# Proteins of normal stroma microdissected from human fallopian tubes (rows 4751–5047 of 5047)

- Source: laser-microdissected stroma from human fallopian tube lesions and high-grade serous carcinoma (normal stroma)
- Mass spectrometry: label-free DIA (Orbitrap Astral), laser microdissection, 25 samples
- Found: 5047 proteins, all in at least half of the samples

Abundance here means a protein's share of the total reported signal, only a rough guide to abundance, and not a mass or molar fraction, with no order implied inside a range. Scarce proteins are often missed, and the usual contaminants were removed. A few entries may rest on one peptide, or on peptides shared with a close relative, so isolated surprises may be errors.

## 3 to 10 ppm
- ABCG2
- ACOT11
- AFAP1
- AFF4
- ANKMY2
- ANKS1A
- AP5Z1
- ARHGEF10L
- ARMC9
- ASNS
- ATL1
- ATP7A
- ATXN2
- BBS1
- BLOC1S6
- BNIP3
- BORCS7
- BRD8
- BRI3BP
- C20orf204
- C6orf47
- CARD9
- CASP6
- CASP7
- CCDC80
- CCNY
- CDC123
- CDC27
- CDK14
- CEBPZ
- CFAP74
- CHL1
- CHORDC1
- CLEC14A
- CMSS1
- CNDP1
- CNNM4
- CNTN1
- COPS6
- CRELD1
- CRISP3
- CTDSP1
- DAAM1
- DDX60L
- DENR
- DHX35
- DHX40
- DIDO1
- DMAC1
- DNTTIP2
- DOLK
- DOP1B
- ECHDC2
- ECHDC3
- ECSIT
- ELANE
- ELP6
- ENDOG
- ENPP4
- EVL
- F5
- FARP2
- FCGR1A
- FCSK
- FIG4
- FLAD1
- FRYL
- FZD7/FZD2
- GALNT7
- GATAD2B
- GATD1
- GCC1
- GCC2
- GDAP1
- GFPT2
- GGT1
- GMIP
- GNG12
- GOLGA1
- GP1BA
- GPATCH11
- GPSM1
- GRTP1
- GTF2A1
- GTF2H4
- GTPBP3
- HACD4
- HEATR5B
- HECA
- HLA-DPA1
- HMBS
- HOXA5
- HOXC8
- HTRA1
- HYCC1
- ICAM2
- IDI1
- IGFBP6
- IGKV6-21
- IL1RAP
- IL1RN
- INTS10
- IRAK1
- JPT1
- KCMF1
- KCNAB2
- KDELR2
- KIF3A
- KIFC3
- KLHL26
- KMT2A
- LIMCH1
- LIMD1
- LIMK1
- LMTK2
- LPCAT1
- LPIN1
- LPXN
- LRRC41
- LRSAM1
- LTV1
- MAFF
- MAFG
- MALT1
- MAN1A2
- MANBA
- MAPK7
- MAPRE2
- MAX
- MBOAT2
- MED14
- MED16
- MED20
- MMAA
- MMGT1
- MNAT1
- MRPS26
- MRPS35
- MST1
- MTFMT
- MTFR1L
- MTHFS
- MTPAP
- MYL6B
- NAA20
- NBEAL2
- NCF1B/NCF1C/NCF1
- NCOA2
- NMD3
- NR2C2AP
- NSUN5
- NT5C3A
- NUBPL
- OSBPL2
- PARD3B
- PARG
- PARS2
- PCID2
- PDCL3
- PDZD8
- PEAK1
- PI4KB
- PLEKHA1
- PPIP5K2
- PSAPL1
- PSMG2
- PTGR3
- PTMA
- PTP4A1
- PTX3
- PURB
- PYCR3
- PYM1
- RALGAPA2
- RANBP10
- RBBP9
- RBPMS2
- RCOR3
- REEP3
- RFC1
- RGL2
- RMDN2
- RNF181
- RPA3
- RRM1
- RRP15
- RRP8
- SAMD9
- SCGB1D2
- SEMA4B
- SENP1
- SERPINB5
- SF3B5
- SH3D19
- SHC1
- SIDT2
- SIMC1
- SLC27A3
- SLC41A3
- SLC4A1AP
- SMARCD2
- SMC6
- SMOC2
- SMUG1
- SPAST
- SPHK1
- SPHK2
- SPINDOC
- SPINT1
- SPTLC2
- SRA1
- STAT5A
- STXBP4
- SVEP1
- SYNJ1
- TAF7
- TBCK
- TBL1X
- TECPR2
- TENT2
- TEP1
- TEX261
- THEMIS2
- THOC5
- TIMM10B
- TMED8
- TMEM165
- TOR1AIP2
- TPCN1
- TREX1
- TRMT1
- TRMT2A
- TSPYL5
- TSR3
- TUFT1
- TXNIP
- UBAC2
- UBE2D1/UBE2D4
- UBE2Q2
- UBR2
- UIMC1
- URB2
- USF1/USF2
- USP16
- UVRAG
- VAMP8
- VAV1
- VPS39
- VRK1
- WAPL
- WDFY4
- WDR24
- WDR3
- WDR59
- YME1L1
- YTHDC2
- YY1
- ZBTB8OS
- ZEB2
- ZNF524
- ZNF622
- ZRANB2

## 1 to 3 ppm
- ADARB1
- ANAPC5
- BRCC3
- CCDC97
- CIAO2A
- CTTNBP2
- DPAGT1
- EHMT2
- ENPP2
- EPN2
- FAM210B
- GNPNAT1
- HEATR6
- HPSE
- INTS4
- LANCL2
- LONP2
- NFRKB
- NOP14
- OSBPL10
- PARP16
- PHF14
- PRKAR1B
- QRICH1
- RPL36A
- RUFY3
- SAMD4B
- SLC25A35
- SLC2A10
- SLC4A7
- STAU2
- STX6
- SUGP1
- TRMT61A
- UTP25